Proteome of gnotobiotic mouse liver with a minimal gut microbiota, with or without Extibacter muris [1-370 of 1481]

Livers came from mice colonized from birth with the defined 12-strain community Oligo-MM12, either alone or together with Extibacter muris, and fed a low- or high-fat diet for eight weeks. E. muris converts the primary bile acid cholic acid into the secondary bile acid deoxycholic acid by 7α-dehydroxylation, so only the mice carrying it make secondary bile acids. This page pools all colonization and diet groups to show which proteins dominate the liver overall.

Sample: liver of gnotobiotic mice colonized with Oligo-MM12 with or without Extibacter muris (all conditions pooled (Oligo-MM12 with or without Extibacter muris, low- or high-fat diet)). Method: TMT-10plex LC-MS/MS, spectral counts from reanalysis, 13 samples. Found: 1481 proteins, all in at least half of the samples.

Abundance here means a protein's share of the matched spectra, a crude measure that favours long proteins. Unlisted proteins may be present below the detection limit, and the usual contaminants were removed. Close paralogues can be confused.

- Rrbp1, Ribosome-binding protein 1 | 13000 ppm
- Hspa5, Endoplasmic reticulum chaperone BiP | 12000 ppm
- Cps1, Carbamoyl-phosphate synthase [ammonia], mitochondrial | 12000 ppm
- Alb, Albumin | 9400 ppm
- P4hb, Protein disulfide-isomerase | 9100 ppm
- Hbb-b1, Hemoglobin subunit beta-1 | 8900 ppm
- Fabp1, Fatty acid-binding protein, liver | 8800 ppm
- Sptan1, Spectrin alpha chain, non-erythrocytic 1 | 8600 ppm
- Hspd1, 60 kDa heat shock protein, mitochondrial | 8400 ppm
- Bhmt, Betaine--homocysteine S-methyltransferase 1 | 8200 ppm
- Scp2, Sterol carrier protein 2 | 7800 ppm
- Hspa9, Stress-70 protein, mitochondrial | 6900 ppm
- Hba-a1, Alpha globin 1 | 6200 ppm
- Hspa8, Heat shock cognate 71 kDa protein | 5700 ppm
- Krt8, Keratin, type II cytoskeletal 8 | 5600 ppm
- Cat, Catalase | 5100 ppm
- Ca3, Carbonic anhydrase 3 | 5100 ppm
- Atp5f1b, ATP synthase F(1) complex catalytic subunit beta, mitochondrial | 4900 ppm
- Pdia3, Protein disulfide-isomerase A3 | 4800 ppm
- Fbp1, Fructose-1,6-bisphosphatase 1 | 4700 ppm
- Acaa2, 3-ketoacyl-CoA thiolase, mitochondrial | 4700 ppm
- Calr, Calreticulin | 4600 ppm
- Arg1, Arginase-1 | 4300 ppm
- Hdlbp, Vigilin | 4200 ppm
- Sod1, Superoxide dismutase [Cu-Zn] | 4100 ppm
- Krt18, Keratin, type I cytoskeletal 18 | 4100 ppm
- Vcp, Transitional endoplasmic reticulum ATPase | 4000 ppm
- Mup11, Major urinary protein 11 | 3900 ppm
- Apoa1, Apolipoprotein A-I | 3900 ppm
- Aldh1l1, Cytosolic 10-formyltetrahydrofolate dehydrogenase | 3800 ppm
- Tln1, Talin-1 | 3800 ppm
- Aldob, Fructose-bisphosphate aldolase B | 3800 ppm
- Ncl, Nucleolin | 3700 ppm
- Atp5f1a, ATP synthase F(1) complex subunit alpha, mitochondrial | 3500 ppm
- Dbi, Acyl-CoA-binding protein | 3500 ppm
- Lap3, Cytosol aminopeptidase | 3500 ppm
- Stip1, Stress-induced-phosphoprotein 1 | 3400 ppm
- Tf, Serotransferrin | 3400 ppm
- Eno1, Alpha-enolase | 3400 ppm
- Hspe1, 10 kDa heat shock protein, mitochondrial | 3300 ppm
- Prdx6, Peroxiredoxin-6 | 3300 ppm
- Vcl, Vinculin | 3300 ppm
- Etfa, Electron transfer flavoprotein subunit alpha, mitochondrial | 3300 ppm
- Hsp90b1, Endoplasmin | 3200 ppm
- Pc, Pyruvate carboxylase, mitochondrial | 3100 ppm
- Selenbp2, Selenium-binding protein 2 | 3100 ppm
- Idh1, Isocitrate dehydrogenase [NADP] cytoplasmic | 3100 ppm
- Hnrnpa2b1, Heterogeneous nuclear ribonucleoproteins A2/B1 | 3000 ppm
- Aldh1a1, Aldehyde dehydrogenase 1A1 | 2900 ppm
- Acat1, Acetyl-CoA acetyltransferase, mitochondrial | 2900 ppm
- Fasn, Fatty acid synthase | 2800 ppm
- Eea1, Early endosome antigen 1 | 2800 ppm
- Nucb1, Nucleobindin-1 | 2700 ppm
- Pgk1, Phosphoglycerate kinase 1 | 2700 ppm
- Lmna, Prelamin-A/C | 2700 ppm
- Glo1, Lactoylglutathione lyase | 2700 ppm
- Tpi1, Triosephosphate isomerase | 2600 ppm
- Gstm1, Glutathione S-transferase Mu 1 | 2600 ppm
- Gstp1, Glutathione S-transferase P 1 | 2600 ppm
- Prdx1, Peroxiredoxin-1 | 2600 ppm
- Rgn, Regucalcin | 2600 ppm
- Vim, Vimentin | 2600 ppm
- Cald1, Caldesmon 1 | 2500 ppm
- Hbb-b2, Hemoglobin subunit beta-2 | 2500 ppm
- Aox3, Aldehyde oxidase 3 | 2500 ppm
- Aldh2, Aldehyde dehydrogenase, mitochondrial | 2500 ppm
- Ppia, Peptidyl-prolyl cis-trans isomerase A | 2500 ppm
- Acadl, Long-chain specific acyl-CoA dehydrogenase, mitochondrial | 2400 ppm
- Ass1, Argininosuccinate synthase | 2400 ppm
- Gpx1, Glutathione peroxidase 1 | 2400 ppm
- Ahcy, Adenosylhomocysteinase | 2400 ppm
- Got2, Aspartate aminotransferase, mitochondrial | 2400 ppm
- Actb, Actin, cytoplasmic 1 | 2300 ppm
- Apoa4, Apolipoprotein A-IV | 2300 ppm
- Glud1, Glutamate dehydrogenase 1, mitochondrial | 2300 ppm
- Etfb, Electron transfer flavoprotein subunit beta | 2300 ppm
- Actn4, Alpha-actinin-4 | 2300 ppm
- Pabpc1, Polyadenylate-binding protein 1 | 2300 ppm
- Serbp1, SERPINE1 mRNA-binding protein 1 | 2200 ppm
- Acaa1b, 3-ketoacyl-CoA thiolase B, peroxisomal | 2200 ppm
- Hyou1, Hypoxia up-regulated protein 1 | 2200 ppm
- Adh1, Alcohol dehydrogenase 1 | 2200 ppm
- Hsp90ab1, Heat shock protein HSP 90-beta | 2200 ppm
- Hadha, Trifunctional enzyme subunit alpha, mitochondrial | 2200 ppm
- Ppa1, Inorganic pyrophosphatase | 2200 ppm
- Sord, Sorbitol dehydrogenase | 2100 ppm
- Eif4b, Eukaryotic translation initiation factor 4B | 2100 ppm
- Park7, Parkinson disease protein 7 homolog | 2100 ppm
- Hnrnpm, Heterogeneous nuclear ribonucleoprotein M | 2100 ppm
- Hmgcs2, Hydroxymethylglutaryl-CoA synthase, mitochondrial | 2100 ppm
- Prdx5, Peroxiredoxin-5, mitochondrial | 2000 ppm
- Hnrnpk, Heterogeneous nuclear ribonucleoprotein K | 2000 ppm
- Uox, Uricase | 2000 ppm
- Eef1a1, Elongation factor 1-alpha 1 | 2000 ppm
- Nudt7, Peroxisomal coenzyme A diphosphatase NUDT7 | 2000 ppm
- Khsrp, Far upstream element-binding protein 2 | 2000 ppm
- Canx, Calnexin | 2000 ppm
- Mdh2, Malate dehydrogenase, mitochondrial | 1900 ppm
- Aco2, Aconitate hydratase, mitochondrial | 1900 ppm
- Pebp1, Phosphatidylethanolamine-binding protein 1 | 1900 ppm
- Pdia4, Protein disulfide-isomerase A4 | 1900 ppm
- Suclg2, Succinate--CoA ligase [GDP-forming] subunit beta, mitochondrial | 1900 ppm
- Fga, Fibrinogen alpha chain | 1900 ppm
- Atp5pd, ATP synthase peripheral stalk subunit d, mitochondrial | 1900 ppm
- Cycs, Cytochrome c, somatic | 1900 ppm
- Rida, 2-iminobutanoate/2-iminopropanoate deaminase | 1800 ppm
- Fabp5, Fatty acid-binding protein 5 | 1800 ppm
- Aldh6a1, Methylmalonate-semialdehyde/malonate-semialdehyde dehydrogenase [acylating], mitochondrial | 1800 ppm
- Hpx, Hemopexin | 1800 ppm
- Eef2, Elongation factor 2 | 1800 ppm
- Calm1, Calmodulin-1 | 1800 ppm
- Apoe, Apolipoprotein E | 1800 ppm
- Pygl, Glycogen phosphorylase, liver form | 1800 ppm
- Fn1, Fibronectin | 1800 ppm
- Got1, Aspartate aminotransferase, cytoplasmic | 1800 ppm
- Hnrnpd, Heterogeneous nuclear ribonucleoprotein D0 | 1800 ppm
- Acsl1, Long-chain-fatty-acid--CoA ligase 1 | 1800 ppm
- Nherf1, Na(+)/H(+) exchange regulatory cofactor NHE-RF1 | 1700 ppm
- Npm1, Nucleophosmin | 1700 ppm
- Tkfc, Triokinase/FMN cyclase | 1700 ppm
- Serpina1d, Alpha-1-antitrypsin 1-4 | 1700 ppm
- Lasp1, LIM and SH3 domain protein 1 | 1700 ppm
- Hmgb1, High mobility group protein B1 | 1700 ppm
- Etfdh, Electron transfer flavoprotein-ubiquinone oxidoreductase, mitochondrial | 1700 ppm
- Map4, Microtubule-associated protein 4 | 1700 ppm
- Fah, Fumarylacetoacetase | 1700 ppm
- Haao, 3-hydroxyanthranilate 3,4-dioxygenase | 1700 ppm
- Gapdh, Glyceraldehyde-3-phosphate dehydrogenase | 1700 ppm
- Ftcd, Formimidoyltransferase-cyclodeaminase | 1700 ppm
- Cox5b, Cytochrome c oxidase subunit 5B, mitochondrial | 1700 ppm
- Mdh1, Malate dehydrogenase, cytoplasmic | 1700 ppm
- Cfl1, Cofilin-1 | 1700 ppm
- Ldha, L-lactate dehydrogenase A chain | 1600 ppm
- Akr1a1, Aldo-keto reductase family 1 member A1 | 1600 ppm
- Ephx2, Bifunctional epoxide hydrolase 2 | 1600 ppm
- Letm1, Mitochondrial proton/calcium exchanger protein | 1600 ppm
- Fh, Fumarate hydratase, mitochondrial | 1600 ppm
- St13, Hsc70-interacting protein | 1600 ppm
- Uqcrb, Cytochrome b-c1 complex subunit 7 | 1600 ppm
- Adk, Adenosine kinase | 1600 ppm
- Ldhd, Probable D-lactate dehydrogenase, mitochondrial | 1600 ppm
- Rplp2, Large ribosomal subunit protein P2 | 1600 ppm
- Tubb4b, Tubulin beta-4B chain | 1600 ppm
- Ak3, GTP:AMP phosphotransferase AK3, mitochondrial | 1600 ppm
- Ak2, Adenylate kinase 2, mitochondrial | 1600 ppm
- Cyb5a, Cytochrome b5 | 1500 ppm
- H2bc4, Histone H2B type 1-C/E/G | 1500 ppm
- Ptms, Parathymosin | 1500 ppm
- Eif5a, Eukaryotic translation initiation factor 5A-1 | 1500 ppm
- Cttn, Src substrate cortactin | 1500 ppm
- Echs1, Enoyl-CoA hydratase, mitochondrial | 1500 ppm
- Akr1c6, Estradiol 17 beta-dehydrogenase 5 | 1500 ppm
- Cox5a, Cytochrome c oxidase subunit 5A, mitochondrial | 1500 ppm
- Ndufs1, NADH-ubiquinone oxidoreductase 75 kDa subunit, mitochondrial | 1500 ppm
- Hpd, 4-hydroxyphenylpyruvate dioxygenase | 1500 ppm
- Tufm, Elongation factor Tu, mitochondrial | 1500 ppm
- Rad23b, UV excision repair protein RAD23 homolog B | 1500 ppm
- Srsf1, Serine/arginine-rich splicing factor 1 | 1500 ppm
- Ces3a, Carboxylesterase 3A | 1500 ppm
- Cgn, Cingulin | 1400 ppm
- Psap, Prosaposin | 1400 ppm
- Suox, Sulfite oxidase, mitochondrial | 1400 ppm
- Lmnb2, Lamin-B2 | 1400 ppm
- Fabp2, Fatty acid-binding protein, intestinal | 1400 ppm
- Aldh4a1, Delta-1-pyrroline-5-carboxylate dehydrogenase, mitochondrial | 1400 ppm
- Tkt, Transketolase | 1400 ppm
- Hoga1, 4-hydroxy-2-oxoglutarate aldolase, mitochondrial | 1400 ppm
- Pzp, Pregnancy zone protein | 1400 ppm
- Hnrnpab, Heterogeneous nuclear ribonucleoprotein A/B | 1400 ppm
- Ces1d, Carboxylesterase 1D | 1400 ppm
- Serpinc1, Antithrombin-III | 1400 ppm
- Prdx2, Peroxiredoxin-2 | 1400 ppm
- Phb1, Prohibitin 1 | 1400 ppm
- Gsta3, Glutathione S-transferase A3 | 1300 ppm
- Eef1d, Elongation factor 1-delta | 1300 ppm
- Alad, Delta-aminolevulinic acid dehydratase | 1300 ppm
- Ctnna1, Catenin alpha-1 | 1300 ppm
- Asl, Argininosuccinate lyase | 1300 ppm
- Ehhadh, Peroxisomal bifunctional enzyme | 1300 ppm
- Hyi, Putative hydroxypyruvate isomerase | 1300 ppm
- Tpr, Nucleoprotein TPR | 1300 ppm
- Hadh, Hydroxyacyl-coenzyme A dehydrogenase, mitochondrial | 1300 ppm
- Dpp4, Dipeptidyl peptidase 4 | 1300 ppm
- Rps12, Small ribosomal subunit protein eS12 | 1300 ppm
- Otc, Ornithine transcarbamylase, mitochondrial | 1300 ppm
- Kng1, Kininogen-1 | 1300 ppm
- Rps27a, Ubiquitin-ribosomal protein eS31 fusion protein | 1300 ppm
- Dld, Dihydrolipoyl dehydrogenase, mitochondrial | 1300 ppm
- Flnb, Filamin-B | 1300 ppm
- Chchd3, MICOS complex subunit Mic19 | 1300 ppm
- Pgrmc1, Membrane-associated progesterone receptor component 1 | 1300 ppm
- Mtdh, Protein LYRIC | 1300 ppm
- Bag3, BAG family molecular chaperone regulator 3 | 1300 ppm
- Atp5pf, ATP synthase peripheral stalk subunit F6, mitochondrial | 1300 ppm
- Dmgdh, Dimethylglycine dehydrogenase, mitochondrial | 1300 ppm
- Lrpap1, Alpha-2-macroglobulin receptor-associated protein | 1300 ppm
- Ech1, Delta(3,5)-Delta(2,4)-dienoyl-CoA isomerase, mitochondrial | 1300 ppm
- Sardh, Sarcosine dehydrogenase, mitochondrial | 1300 ppm
- Caprin1, Caprin-1 | 1200 ppm
- Hadhb, Trifunctional enzyme subunit beta, mitochondrial | 1200 ppm
- Rps19, Small ribosomal subunit protein eS19 | 1200 ppm
- Acat2, Acetyl-CoA acetyltransferase, cytosolic | 1200 ppm
- Lima1, LIM domain and actin-binding protein 1 | 1200 ppm
- Hnrnpa3, Heterogeneous nuclear ribonucleoprotein A3 | 1200 ppm
- Psme1, Proteasome activator complex subunit 1 | 1200 ppm
- Ywhae, 14-3-3 protein epsilon | 1200 ppm
- Txn, Thioredoxin | 1200 ppm
- Sdha, Succinate dehydrogenase [ubiquinone] flavoprotein subunit, mitochondrial | 1200 ppm
- Hint1, Adenosine 5'-monophosphoramidase HINT1 | 1200 ppm
- Grpel1, GrpE protein homolog 1, mitochondrial | 1200 ppm
- Atp5po, ATP synthase peripheral stalk subunit OSCP, mitochondrial | 1200 ppm
- Rdx, Radixin | 1200 ppm
- Nsfl1c, NSFL1 cofactor p47 | 1200 ppm
- Uqcrc1, Cytochrome b-c1 complex subunit 1, mitochondrial | 1200 ppm
- Pcbp1, Poly(rC)-binding protein 1 | 1200 ppm
- Mat1a, S-adenosylmethionine synthase isoform type-1 | 1200 ppm
- Psmc3, 26S proteasome regulatory subunit 6A | 1200 ppm
- Anp32a, Acidic leucine-rich nuclear phosphoprotein 32 family member A | 1200 ppm
- Pdzk1, Na(+)/H(+) exchange regulatory cofactor NHE-RF3 | 1200 ppm
- Ybx1, Y-box-binding protein 1 | 1200 ppm
- Alcam, CD166 antigen | 1200 ppm
- Ndufv2, NADH dehydrogenase [ubiquinone] flavoprotein 2, mitochondrial | 1200 ppm
- Dlst, Dihydrolipoyllysine-residue succinyltransferase component of 2-oxoglutarate dehydrogenase complex, mitochondrial | 1200 ppm
- Hsd17b4, Peroxisomal multifunctional enzyme type 2 | 1200 ppm
- Tnks1bp1, 182 kDa tankyrase-1-binding protein | 1200 ppm
- Glod4, Glyoxalase domain-containing protein 4 | 1100 ppm
- Immt, MICOS complex subunit Mic60 | 1100 ppm
- Dlat, Dihydrolipoyllysine-residue acetyltransferase component of pyruvate dehydrogenase complex, mitochondrial | 1100 ppm
- Ugp2, UTP--glucose-1-phosphate uridylyltransferase | 1100 ppm
- Gpd1, Glycerol-3-phosphate dehydrogenase [NAD(+)], cytoplasmic | 1100 ppm
- Pbld2, Phenazine biosynthesis-like domain-containing protein 2 | 1100 ppm
- Rps3a, Small ribosomal subunit protein eS1 | 1100 ppm
- Sucla2, Succinate--CoA ligase [ADP-forming] subunit beta, mitochondrial | 1100 ppm
- Hdgf, Hepatoma-derived growth factor | 1100 ppm
- Dap, Death-associated protein 1 | 1100 ppm
- Eef1b, Elongation factor 1-beta | 1100 ppm
- Acads, Short-chain specific acyl-CoA dehydrogenase, mitochondrial | 1100 ppm
- Vapa, Vesicle-associated membrane protein-associated protein A | 1100 ppm
- Hmgn5, High mobility group nucleosome-binding domain-containing protein 5 | 1100 ppm
- Txndc5, Thioredoxin domain-containing protein 5 | 1100 ppm
- Calu, Calumenin | 1100 ppm
- Gatd3, Glutamine amidotransferase-like class 1 domain-containing protein 3, mitochondrial | 1100 ppm
- Psmc1, 26S proteasome regulatory subunit 4 | 1100 ppm
- Uroc1, Urocanate hydratase | 1100 ppm
- Idh3a, Isocitrate dehydrogenase [NAD] subunit alpha, mitochondrial | 1100 ppm
- Sf3b2, Splicing factor 3B subunit 2 | 1100 ppm
- Ttc36, Tetratricopeptide repeat protein 36 | 1100 ppm
- Rps17, Small ribosomal subunit protein eS17 | 1100 ppm
- Tuba1b, Tubulin alpha-1B chain | 1100 ppm
- Lmnb1, Lamin-B1 | 1100 ppm
- Eif4h, Eukaryotic translation initiation factor 4H | 1100 ppm
- Lrrc59, Leucine-rich repeat-containing protein 59 | 1000 ppm
- Hnrnpc, Heterogeneous nuclear ribonucleoproteins C1/C2 | 1000 ppm
- Ddt, D-dopachrome decarboxylase | 1000 ppm
- Pdia6, Protein disulfide-isomerase A6 | 1000 ppm
- Fkbp3, Peptidyl-prolyl cis-trans isomerase FKBP3 | 1000 ppm
- Aldh7a1, Alpha-aminoadipic semialdehyde dehydrogenase | 1000 ppm
- Cryz, Quinone oxidoreductase | 1000 ppm
- Acbd5, Acyl-CoA-binding domain-containing protein 5 | 1000 ppm
- Stbd1, Starch-binding domain-containing protein 1 | 1000 ppm
- Eif3j1, Eukaryotic translation initiation factor 3 subunit J-A | 1000 ppm
- Me1, NADP-dependent malic enzyme | 1000 ppm
- Manf, Mesencephalic astrocyte-derived neurotrophic factor | 1000 ppm
- Atp1a1, Sodium/potassium-transporting ATPase subunit alpha-1 | 1000 ppm
- Syncrip, Heterogeneous nuclear ribonucleoprotein Q | 990 ppm
- Sfpq, Splicing factor, proline- and glutamine-rich | 990 ppm
- Rbmxl1, RNA binding motif protein, X-linked-like-1 | 990 ppm
- Abhd14b, Putative protein-lysine deacylase ABHD14B | 990 ppm
- Hnrnpf, Heterogeneous nuclear ribonucleoprotein F | 980 ppm
- Slc25a5, ADP/ATP translocase 2 | 980 ppm
- Myh9, Myosin-9 | 980 ppm
- Rps7, Small ribosomal subunit protein eS7 | 980 ppm
- Cltb, Clathrin light chain B | 980 ppm
- Ctsd, Cathepsin D | 970 ppm
- Ahsg, Alpha-2-HS-glycoprotein | 970 ppm
- Ahnak, AHNAK nucleoprotein | 970 ppm
- Shmt1, Serine hydroxymethyltransferase, cytosolic | 960 ppm
- Nme1, Nucleoside diphosphate kinase A | 960 ppm
- Ubap2l, Ubiquitin-associated protein 2-like | 950 ppm
- Uqcrfs1, Cytochrome b-c1 complex subunit Rieske, mitochondrial | 950 ppm
- Glul, Glutamine synthetase | 940 ppm
- Cdv3, Protein CDV3 | 940 ppm
- Mrpl12, Large ribosomal subunit protein bL12m | 940 ppm
- RTRAF, RNA transcription, translation and transport factor protein | 940 ppm
- Rpl23a, Large ribosomal subunit protein uL23 | 940 ppm
- Bphl, Serine hydrolase BPHL | 930 ppm
- Cox6b1, Cytochrome c oxidase subunit 6B1 | 930 ppm
- Clu, Clusterin | 920 ppm
- Ttr, Transthyretin | 920 ppm
- Pgm1, Phosphoglucomutase-1 | 920 ppm
- Prdx4, Peroxiredoxin-4 | 920 ppm
- Cobll1, Cordon-bleu protein-like 1 | 920 ppm
- Rpsa, Small ribosomal subunit protein uS2 | 920 ppm
- Ndrg2, Protein NDRG2 | 910 ppm
- Pex19, Peroxisomal biogenesis factor 19 | 910 ppm
- Rps25, Small ribosomal subunit protein eS25 | 900 ppm
- Tfam, Transcription factor A, mitochondrial | 900 ppm
- Tpt1, Translationally-controlled tumor protein | 900 ppm
- Sod2, Superoxide dismutase [Mn], mitochondrial | 890 ppm
- Tpm1, Tropomyosin alpha-1 chain | 890 ppm
- Slco1a1, Solute carrier organic anion transporter family member 1A1 | 890 ppm
- Cast, Calpastatin | 890 ppm
- Psmd4, 26S proteasome non-ATPase regulatory subunit 4 | 890 ppm
- Itgb1, Integrin beta-1 | 890 ppm
- Ivd, Isovaleryl-CoA dehydrogenase, mitochondrial | 890 ppm
- Rnh1, Ribonuclease inhibitor | 890 ppm
- Prkcsh, Glucosidase 2 subunit beta | 880 ppm
- Hp, Haptoglobin | 880 ppm
- Plin2, Perilipin-2 | 870 ppm
- Hacl1, 2-hydroxyacyl-CoA lyase 1 | 870 ppm
- Cdh2, Cadherin-2 | 870 ppm
- Eif3g, Eukaryotic translation initiation factor 3 subunit G | 870 ppm
- Hebp1, Heme-binding protein 1 | 870 ppm
- Adh5, Alcohol dehydrogenase class-3 | 870 ppm
- Cyp2e1, Cytochrome P450 2E1 | 870 ppm
- Psmd9, 26S proteasome non-ATPase regulatory subunit 9 | 860 ppm
- Ube2l3, Ubiquitin-conjugating enzyme E2 L3 | 860 ppm
- Hnrnph1, Heterogeneous nuclear ribonucleoprotein H | 860 ppm
- Gstz1, Maleylacetoacetate isomerase | 860 ppm
- Ndufs6, NADH dehydrogenase [ubiquinone] iron-sulfur protein 6, mitochondrial | 860 ppm
- Tagln2, Transgelin-2 | 860 ppm
- Tpm4, Tropomyosin alpha-4 chain | 860 ppm
- Rab1a, Ras-related protein Rab-1A | 850 ppm
- Cyb5b, Cytochrome b5 type B | 850 ppm
- Ppib, Peptidyl-prolyl cis-trans isomerase B | 850 ppm
- Ndufab1, Acyl carrier protein, mitochondrial | 850 ppm
- Hspa4, Heat shock 70 kDa protein 4 | 850 ppm
- Cnpy2, Protein canopy homolog 2 | 850 ppm
- Myl6, Myosin light polypeptide 6 | 850 ppm
- Rps21, Small ribosomal subunit protein eS21 | 850 ppm
- Acin1, Apoptotic chromatin condensation inducer in the nucleus | 840 ppm
- Q91V76, Ester hydrolase C11orf54 homolog | 840 ppm
- Aldh9a1, 4-trimethylaminobutyraldehyde dehydrogenase | 840 ppm
- Bdh1, D-beta-hydroxybutyrate dehydrogenase, mitochondrial | 840 ppm
- H2-D1, H-2 class I histocompatibility antigen, D-K alpha chain | 840 ppm
- Ces1f, Carboxylesterase 1F | 830 ppm
- Hmgcl, Hydroxymethylglutaryl-CoA lyase, mitochondrial | 830 ppm
- Suclg1, Succinate--CoA ligase [ADP/GDP-forming] subunit alpha, mitochondrial | 820 ppm
- Glrx, Glutaredoxin-1 | 820 ppm
- Mia2, Melanoma inhibitory activity protein 2 | 820 ppm
- Cyp2f2, Cytochrome P450 2F2 | 820 ppm
- Rhoa, Transforming protein RhoA | 820 ppm
- Qprt, Nicotinate-nucleotide pyrophosphorylase [carboxylating] | 820 ppm
- Acox1, Peroxisomal acyl-coenzyme A oxidase 1 | 810 ppm
- Pcbd1, Pterin-4-alpha-carbinolamine dehydratase | 810 ppm
- Pa2g4, Proliferation-associated protein 2G4 | 810 ppm
- Thrap3, Thyroid hormone receptor-associated protein 3 | 810 ppm
- Srsf7, Serine/arginine-rich splicing factor 7 | 800 ppm
- Qdpr, Dihydropteridine reductase | 800 ppm
- Ftl1, Ferritin light chain 1 | 800 ppm
- Pah, Phenylalanine-4-hydroxylase | 790 ppm
- Gnmt, Glycine N-methyltransferase | 790 ppm
- Aldh1b1, Aldehyde dehydrogenase X, mitochondrial | 790 ppm
- Mug1, Murinoglobulin-1 | 790 ppm
- Acsm1, Acyl-coenzyme A synthetase ACSM1, mitochondrial | 790 ppm
- Vdac1, Non-selective voltage-gated ion channel VDAC1 | 780 ppm
- H2ax, Histone H2AX | 780 ppm
- Uqcrc2, Cytochrome b-c1 complex subunit 2, mitochondrial | 780 ppm
- Dbt, Lipoamide acyltransferase component of branched-chain alpha-keto acid dehydrogenase complex, mitochondrial | 780 ppm
- Fam136a, Protein FAM136A | 780 ppm
- Tst, Thiosulfate sulfurtransferase | 780 ppm
- Fdx1, Adrenodoxin, mitochondrial | 780 ppm
- Snrnp70, U1 small nuclear ribonucleoprotein 70 kDa | 780 ppm
- Nit2, Omega-amidase NIT2 | 780 ppm
- Sh3bgrl, Adapter Sh3bgrl | 780 ppm
- Mthfd1, C-1-tetrahydrofolate synthase, cytoplasmic | 770 ppm
- Serpina1e, Alpha-1-antitrypsin 1-5 | 760 ppm
- Sdhb, Succinate dehydrogenase [ubiquinone] iron-sulfur subunit, mitochondrial | 760 ppm
- Mavs, Mitochondrial antiviral-signaling protein | 760 ppm
- Pdlim5, PDZ and LIM domain protein 5 | 760 ppm

Hepatocyte hallmarks rank high, including the urea-cycle enzymes carbamoyl-phosphate synthase 1 and arginase-1, betaine-homocysteine methyltransferase, liver fatty acid-binding protein, albumin and aldolase B, alongside abundant ER chaperones such as BiP and protein disulfide-isomerase. Hemoglobin chains come from blood retained in the tissue. Because the ranking is based on spectral counts, very large proteins such as ribosome-binding protein 1 and non-erythrocyte spectrin may rank higher than their molar abundance warrants.